# 60S ribosomal protein L6 (LOC100191612) in Zea mays

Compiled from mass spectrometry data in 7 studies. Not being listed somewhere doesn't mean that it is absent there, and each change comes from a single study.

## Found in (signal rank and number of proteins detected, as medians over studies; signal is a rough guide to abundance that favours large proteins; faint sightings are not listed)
• leaf — rank 400 of 1600 (2 studies, 250 to 550)
• leaf (Zea mays with Bipolaris maydis) — rank 370 of 680 (1 study)
• embryo — rank 700 of 1700 (1 study)
• root — rank 700 of 1600 (2 studies, 650 to 750)

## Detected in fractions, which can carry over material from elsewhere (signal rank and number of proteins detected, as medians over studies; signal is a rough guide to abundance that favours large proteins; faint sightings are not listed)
• root, soluble fraction — rank 14 of 1100 (1 study)

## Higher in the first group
• leaves of popcorn maize seedlings of the osmotic-sensitive inbred line 1877-3; PEG osmotic stress vs control in sensitive line: 2.4× (n=3)

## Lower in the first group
• leaves of drought-sensitive popcorn inbred line L61 (Zea mays var. everta); water stress vs well-watered: 4.3× (n=3)